Rattus norvegicus 6-phosphofructo-2-kinase/fructose-2,6-bisphosphatase 3 (Pfkfb3)

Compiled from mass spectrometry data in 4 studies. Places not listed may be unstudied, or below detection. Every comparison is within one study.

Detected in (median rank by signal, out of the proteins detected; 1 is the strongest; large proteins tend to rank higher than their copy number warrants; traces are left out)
  INS-1E cells | rank 4000 of 10000 (1 study)
  PC12 cells | rank 2600 of 3900 (1 study)
  cultured neuronal cells | rank 4100 of 6300 (1 study)

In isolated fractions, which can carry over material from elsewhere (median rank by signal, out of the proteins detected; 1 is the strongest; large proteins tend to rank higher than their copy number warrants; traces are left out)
  INS-1E cells, cytoplasm | rank 1900 of 6800 (1 study)

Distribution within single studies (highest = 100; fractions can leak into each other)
  fractions of INS-1E cells: cytoplasm 100, whole 34, membranes 9, nucleus 5

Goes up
  3 h after oleic acid vs before treatment, in lung tissue of rats: 1.9× (n=3)

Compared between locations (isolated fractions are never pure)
  cytoplasm vs total lysate, in Rattus norvegicus INS-1E cells: 2.3× higher (n=3)
  membrane fraction vs total lysate, in Rattus norvegicus INS-1E cells: 4.6× lower (n=3)
  nucleus vs total lysate, in Rattus norvegicus INS-1E cells: 6.9× lower (n=3)